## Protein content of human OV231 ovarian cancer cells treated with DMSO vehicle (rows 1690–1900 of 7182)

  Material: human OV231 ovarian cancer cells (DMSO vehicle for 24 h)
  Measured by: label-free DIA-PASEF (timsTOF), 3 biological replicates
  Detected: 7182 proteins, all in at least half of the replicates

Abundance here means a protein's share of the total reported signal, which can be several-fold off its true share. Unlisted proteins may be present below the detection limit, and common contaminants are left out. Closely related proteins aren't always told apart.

| Rank | Gene name | Name | Abundance (ppm) |
| --- | --- | --- | --- |
| 1690 | CDK5RAP3 | CDK5 regulatory subunit-associated protein 3 | 110 |
| 1691 | HSPA4L | Heat shock 70 kDa protein 4L | 110 |
| 1692 | IKBIP | Inhibitor of nuclear factor kappa-B kinase-interacting protein | 110 |
| 1693 | HELLS | Lymphoid-specific helicase | 110 |
| 1694 | BAD | Bcl2-associated agonist of cell death | 110 |
| 1695 | CYP7B1 | Cytochrome P450 7B1 | 110 |
| 1696 | BLVRB | Flavin reductase (NADPH) | 110 |
| 1697 | PPP1R10 | Serine/threonine-protein phosphatase 1 regulatory subunit 10 | 110 |
| 1698 | TARS2 | Threonine--tRNA ligase, mitochondrial | 110 |
| 1699 | SMNDC1 | Survival of motor neuron-related-splicing factor 30 | 110 |
| 1700 | SEC13 | Protein SEC13 homolog | 110 |
| 1701 | TEX264 | Testis-expressed protein 264 | 110 |
| 1702 | EIF3L | Eukaryotic translation initiation factor 3 subunit L | 110 |
| 1703 | EXOSC7 | Exosome complex component RRP42 | 110 |
| 1704 | FAM98B | Protein FAM98B | 110 |
| 1705 | LSM12 | Protein LSM12 | 110 |
| 1706 | VARS1 | Valine--tRNA ligase | 110 |
| 1707 | PQBP1 | Polyglutamine-binding protein 1 | 110 |
| 1708 | AAAS | Aladin | 110 |
| 1709 | DNAJC7 | DnaJ homolog subfamily C member 7 | 110 |
| 1710 | YIF1A | Protein YIF1A | 110 |
| 1711 | ALG8 | Dolichyl pyrophosphate Glc1Man9GlcNAc2 alpha-1,3-glucosyltransferase | 110 |
| 1712 | ZFR | Zinc finger RNA-binding protein | 110 |
| 1713 | MYADM | Myeloid-associated differentiation marker | 110 |
| 1714 | STXBP2 | Syntaxin-binding protein 2 | 110 |
| 1715 | GOLGB1 | Golgin subfamily B member 1 | 110 |
| 1716 | TMED4 | Transmembrane emp24 domain-containing protein 4 | 110 |
| 1717 | RANGAP1 | Ran GTPase-activating protein 1 | 110 |
| 1718 | HAGH | Hydroxyacylglutathione hydrolase, mitochondrial | 110 |
| 1719 | SREK1 | Splicing regulatory glutamine/lysine-rich protein 1 | 110 |
| 1720 | MAU2 | MAU2 chromatid cohesion factor homolog | 110 |
| 1721 | NT5DC2 | 5'-nucleotidase domain-containing protein 2 | 110 |
| 1722 | SOD1 | Superoxide dismutase [Cu-Zn] | 110 |
| 1723 | NAPA | Alpha-soluble NSF attachment protein | 110 |
| 1724 | MRPS25 | Small ribosomal subunit protein mS25 | 110 |
| 1725 | XRCC1 | DNA repair protein XRCC1 | 110 |
| 1726 | EIF4G2 | Eukaryotic translation initiation factor 4 gamma 2 | 110 |
| 1727 | YTHDF2 | YTH domain-containing family protein 2 | 110 |
| 1728 | MRPL10 | Large ribosomal subunit protein uL10m | 110 |
| 1729 | CPSF2 | Cleavage and polyadenylation specificity factor subunit 2 | 110 |
| 1730 | NAA15 | N-alpha-acetyltransferase 15, NatA auxiliary subunit | 110 |
| 1731 | ACAT2 | Acetyl-CoA acetyltransferase, cytosolic | 110 |
| 1732 | TBCE | Tubulin-specific chaperone E | 110 |
| 1733 | AHNAK | Neuroblast differentiation-associated protein AHNAK | 110 |
| 1734 | GCN1 | Stalled ribosome sensor GCN1 | 110 |
| 1735 | ERLIN2 | Erlin-2 | 110 |
| 1736 | PAIP1 | Polyadenylate-binding protein-interacting protein 1 | 110 |
| 1737 | YWHAH | 14-3-3 protein eta | 110 |
| 1738 | NPEPPS | Puromycin-sensitive aminopeptidase | 110 |
| 1739 | ATPAF1 | ATP synthase mitochondrial F1 complex assembly factor 1 | 110 |
| 1740 | TCOF1 | Treacle protein | 110 |
| 1741 | UPF1 | Regulator of nonsense transcripts 1 | 110 |
| 1742 | SUCLA2 | Succinate--CoA ligase [ADP-forming] subunit beta, mitochondrial | 110 |
| 1743 | SLC25A15 | Mitochondrial ornithine transporter 1 | 110 |
| 1744 | NUP85 | Nuclear pore complex protein Nup85 | 110 |
| 1745 | ECH1 | Delta(3,5)-Delta(2,4)-dienoyl-CoA isomerase, mitochondrial | 110 |
| 1746 | MRPS12 | Small ribosomal subunit protein uS12m | 110 |
| 1747 | CCDC124 | Coiled-coil domain-containing protein 124 | 110 |
| 1748 | RBMXL1 | RNA binding motif protein, X-linked-like-1 | 110 |
| 1749 | CTNND1 | Catenin delta-1 | 110 |
| 1750 | MFF | Mitochondrial fission factor | 110 |
| 1751 | WARS2 | Tryptophan--tRNA ligase, mitochondrial | 110 |
| 1752 | LMF2 | Lipase maturation factor 2 | 110 |
| 1753 | BRD2 | Bromodomain-containing protein 2 | 110 |
| 1754 | NUDT16L1 | Tudor-interacting repair regulator protein | 110 |
| 1755 | BCAP29 | B-cell receptor-associated protein 29 | 110 |
| 1756 | ATF7IP | Activating transcription factor 7-interacting protein 1 | 110 |
| 1757 | ZC3H13 | Zinc finger CCCH domain-containing protein 13 | 110 |
| 1758 | RRP8 | Ribosomal RNA-processing protein 8 | 110 |
| 1759 | PPOX | Protoporphyrinogen oxidase | 110 |
| 1760 | HMGN2 | Non-histone chromosomal protein HMG-17 | 110 |
| 1761 | VAMP7 | Vesicle-associated membrane protein 7 | 110 |
| 1762 | DBT | Lipoamide acyltransferase component of branched-chain alpha-keto acid dehydrogenase complex, mitochondrial | 110 |
| 1763 | CCDC91 | Coiled-coil domain-containing protein 91 | 110 |
| 1764 | INPP5K | Inositol polyphosphate 5-phosphatase K | 100 |
| 1765 | YIPF5 | Protein YIPF5 | 100 |
| 1766 | POGZ | Pogo transposable element with ZNF domain | 100 |
| 1767 | GOLGA2 | Golgin subfamily A member 2 | 100 |
| 1768 | TIMM8B | Mitochondrial import inner membrane translocase subunit Tim8 B | 100 |
| 1769 | ETHE1 | Persulfide dioxygenase ETHE1, mitochondrial | 100 |
| 1770 | MAN1B1 | Endoplasmic reticulum mannosyl-oligosaccharide 1,2-alpha-mannosidase | 100 |
| 1771 | CMSS1 | Protein CMSS1 | 100 |
| 1772 | TST | Thiosulfate sulfurtransferase | 100 |
| 1773 | NENF | Neudesin | 100 |
| 1774 | PEX11B | Peroxisomal membrane protein 11B | 100 |
| 1775 | MGAT2 | Alpha-1,6-mannosyl-glycoprotein 2-beta-N-acetylglucosaminyltransferase | 100 |
| 1776 | SLC30A1 | Proton-coupled zinc antiporter SLC30A1 | 100 |
| 1777 | NADK2 | NAD kinase 2, mitochondrial | 100 |
| 1778 | TBCA | Tubulin-specific chaperone A | 100 |
| 1779 | AP1M1 | AP-1 complex subunit mu-1 | 100 |
| 1780 | NCKAP1 | Nck-associated protein 1 | 100 |
| 1781 | PPIL1 | Peptidyl-prolyl cis-trans isomerase-like 1 | 100 |
| 1782 | OSBPL1A | Oxysterol-binding protein-related protein 1 | 100 |
| 1783 | GLRX5 | Glutaredoxin-related protein 5, mitochondrial | 100 |
| 1784 | HLA-B | HLA class I histocompatibility antigen, B alpha chain | 100 |
| 1785 | ERGIC3 | Endoplasmic reticulum-Golgi intermediate compartment protein 3 | 100 |
| 1786 | GATC | Glutamyl-tRNA(Gln) amidotransferase subunit C, mitochondrial | 100 |
| 1787 | PCDHGC3 | Protocadherin gamma-C3 | 100 |
| 1788 | GNS | N-acetylglucosamine-6-sulfatase | 100 |
| 1789 | CHAF1B | Chromatin assembly factor 1 subunit B | 100 |
| 1790 | CHCHD6 | MICOS complex subunit MIC25 | 100 |
| 1791 | TOMM40L | Mitochondrial import receptor subunit TOM40B | 100 |
| 1792 | MAP1LC3B2/MAP1LC3B | Microtubule-associated protein 1 light chain 3 beta 2 | 100 |
| 1793 | ZNF644 | Zinc finger protein 644 | 100 |
| 1794 | SRPK1 | SRSF protein kinase 1 | 100 |
| 1795 | GLIPR2 | Golgi-associated plant pathogenesis-related protein 1 | 100 |
| 1796 | PSMA4 | Proteasome subunit alpha type-4 | 100 |
| 1797 | LARP1 | La-related protein 1 | 100 |
| 1798 | ADSL | Adenylosuccinate lyase | 100 |
| 1799 | QSOX2 | Sulfhydryl oxidase 2 | 100 |
| 1800 | MYL12A | Myosin regulatory light chain 12A | 100 |
| 1801 | ZC3H18 | Zinc finger CCCH domain-containing protein 18 | 100 |
| 1802 | DHRS7B | Dehydrogenase/reductase SDR family member 7B | 100 |
| 1803 | RAB11FIP5 | Rab11 family-interacting protein 5 | 100 |
| 1804 | FAM234A | Protein FAM234A | 100 |
| 1805 | MRPL40 | Large ribosomal subunit protein mL40 | 100 |
| 1806 | SRM | Spermidine synthase | 100 |
| 1807 | LEMD2 | LEM domain-containing protein 2 | 100 |
| 1808 | COL3A1 | Collagen alpha-1(III) chain | 100 |
| 1809 | ITGA2 | Integrin alpha-2 | 100 |
| 1810 | LRRC47 | Leucine-rich repeat-containing protein 47 | 100 |
| 1811 | RMDN3 | Regulator of microtubule dynamics protein 3 | 100 |
| 1812 | CGN | Cingulin | 100 |
| 1813 | ACTN3 | Alpha-actinin-3 | 100 |
| 1814 | THBS3 | Thrombospondin-3 | 100 |
| 1815 | PAFAH1B1 | Platelet-activating factor acetylhydrolase IB subunit beta | 100 |
| 1816 | PBRM1 | Protein polybromo-1 | 100 |
| 1817 | TAGLN | Transgelin | 100 |
| 1818 | ATL2 | Atlastin-2 | 100 |
| 1819 | MYEF2 | Myelin expression factor 2 | 100 |
| 1820 | NARS2 | Asparaginyl-tRNA synthetase | 100 |
| 1821 | RDH14 | Retinol dehydrogenase 14 | 100 |
| 1822 | SDHD | Succinate dehydrogenase [ubiquinone] cytochrome b small subunit, mitochondrial | 100 |
| 1823 | NAA10 | N-alpha-acetyltransferase 10 | 99 |
| 1824 | FDX1 | Adrenodoxin, mitochondrial | 99 |
| 1825 | TMEM147 | BOS complex subunit TMEM147 | 99 |
| 1826 | NOMO2 | BOS complex subunit NOMO2 | 99 |
| 1827 | HDGFL2 | Hepatoma-derived growth factor-related protein 2 | 99 |
| 1828 | RAB13 | Ras-related protein Rab-13 | 99 |
| 1829 | STAU1 | Double-stranded RNA-binding protein Staufen homolog 1 | 99 |
| 1830 | EP400 | E1A-binding protein p400 | 99 |
| 1831 | EIF3H | Eukaryotic translation initiation factor 3 subunit H | 99 |
| 1832 | NME6 | Nucleoside diphosphate kinase 6 | 99 |
| 1833 | MBOAT7 | Membrane-bound acylglycerophosphatidylinositol O-acyltransferase MBOAT7 | 99 |
| 1834 | SPTLC2 | Serine palmitoyltransferase 2 | 99 |
| 1835 | S100A4 | Protein S100-A4 | 98 |
| 1836 | IPO7 | Importin-7 | 98 |
| 1837 | DTYMK | Thymidylate kinase | 98 |
| 1838 | STXBP3 | Syntaxin-binding protein 3 | 98 |
| 1839 | ARFGAP1 | ADP-ribosylation factor GTPase-activating protein 1 | 98 |
| 1840 | CSNK2B | Casein kinase II subunit beta | 98 |
| 1841 | TOX4 | TOX high mobility group box family member 4 | 98 |
| 1842 | ARPC1B | Actin-related protein 2/3 complex subunit 1B | 98 |
| 1843 | TMX3 | Protein disulfide-isomerase TMX3 | 98 |
| 1844 | GLT8D2 | Glycosyltransferase 8 domain-containing protein 2 | 98 |
| 1845 | PSMD7 | 26S proteasome non-ATPase regulatory subunit 7 | 98 |
| 1846 | PPP6C | Serine/threonine-protein phosphatase 6 catalytic subunit | 98 |
| 1847 | ASH2L | Set1/Ash2 histone methyltransferase complex subunit ASH2 | 97 |
| 1848 | CREG1 | Protein CREG1 | 97 |
| 1849 | CHORDC1 | Cysteine and histidine-rich domain-containing protein 1 | 97 |
| 1850 | RPP38 | Ribonuclease P protein subunit p38 | 97 |
| 1851 | VRK2 | Serine/threonine-protein kinase VRK2 | 97 |
| 1852 | IPO5 | Importin-5 | 97 |
| 1853 | RAB11FIP1 | Rab11 family-interacting protein 1 | 97 |
| 1854 | ADPGK | ADP-dependent glucokinase | 97 |
| 1855 | ADGRL1 | Adhesion G protein-coupled receptor L1 | 97 |
| 1856 | UBQLN1 | Ubiquilin-1 | 97 |
| 1857 | CRNKL1 | Crooked neck-like protein 1 | 97 |
| 1858 | IST1 | IST1 homolog | 97 |
| 1859 | USP5 | Ubiquitin carboxyl-terminal hydrolase 5 | 97 |
| 1860 | PFKM | ATP-dependent 6-phosphofructokinase, muscle type | 97 |
| 1861 | MCAT | Malonyl-CoA-acyl carrier protein transacylase, mitochondrial | 96 |
| 1862 | PLOD2 | Procollagen-lysine,2-oxoglutarate 5-dioxygenase 2 | 96 |
| 1863 | MRPS33 | Small ribosomal subunit protein mS33 | 96 |
| 1864 | AP2M1 | AP-2 complex subunit mu | 96 |
| 1865 | EHMT2 | Histone-lysine N-methyltransferase EHMT2 | 96 |
| 1866 | NTMT1 | N-terminal Xaa-Pro-Lys N-methyltransferase 1 | 96 |
| 1867 | FASTKD3 | FAST kinase domain-containing protein 3, mitochondrial | 96 |
| 1868 | PTGFRN | Prostaglandin F2 receptor negative regulator | 96 |
| 1869 | PSMC4 | 26S proteasome regulatory subunit 6B | 96 |
| 1870 | PHC3 | Polyhomeotic-like protein 3 | 96 |
| 1871 | TRIM25 | E3 ubiquitin/ISG15 ligase TRIM25 | 96 |
| 1872 | STK11IP | Serine/threonine-protein kinase 11-interacting protein | 96 |
| 1873 | SLC38A1 | Sodium-coupled neutral amino acid symporter 1 | 96 |
| 1874 | KIAA2013 | Uncharacterized protein KIAA2013 | 96 |
| 1875 | PSMB4 | Proteasome subunit beta type-4 | 95 |
| 1876 | MRPL57 | Large ribosomal subunit protein mL63 | 95 |
| 1877 | PSMC5 | 26S proteasome regulatory subunit 8 | 95 |
| 1878 | SYNE1 | Nesprin-1 | 95 |
| 1879 | PBXIP1 | Pre-B-cell leukemia transcription factor-interacting protein 1 | 95 |
| 1880 | SENP3 | Sentrin-specific protease 3 | 95 |
| 1881 | SCAMP2 | Secretory carrier-associated membrane protein 2 | 95 |
| 1882 | ATP6V0A2 | V-type proton ATPase 116 kDa subunit a 2 | 95 |
| 1883 | AHSA1 | Activator of 90 kDa heat shock protein ATPase homolog 1 | 95 |
| 1884 | FYCO1 | FYVE and coiled-coil domain-containing protein 1 | 95 |
| 1885 | STX18 | Syntaxin-18 | 95 |
| 1886 | JAGN1 | Protein jagunal homolog 1 | 95 |
| 1887 | MRPL20 | Large ribosomal subunit protein bL20m | 95 |
| 1888 | ELOB | Elongin-B | 94 |
| 1889 | ISYNA1 | Inositol-3-phosphate synthase 1 | 94 |
| 1890 | WDR5 | WD repeat-containing protein 5 | 94 |
| 1891 | SDC2 | Syndecan-2 | 94 |
| 1892 | TMED5 | Transmembrane emp24 domain-containing protein 5 | 94 |
| 1893 | TANC1 | Protein TANC1 | 94 |
| 1894 | CORO1B | Coronin-1B | 94 |
| 1895 | PDE12 | 2',5'-phosphodiesterase 12 | 94 |
| 1896 | COX15 | Heme A synthase COX15 | 94 |
| 1897 | LSM4 | U6 snRNA-associated Sm-like protein LSm4 | 94 |
| 1898 | CHAMP1 | Chromosome alignment-maintaining phosphoprotein 1 | 94 |
| 1899 | CKAP5 | Cytoskeleton-associated protein 5 | 94 |
| 1900 | EXOSC2 | Exosome complex component RRP4 | 94 |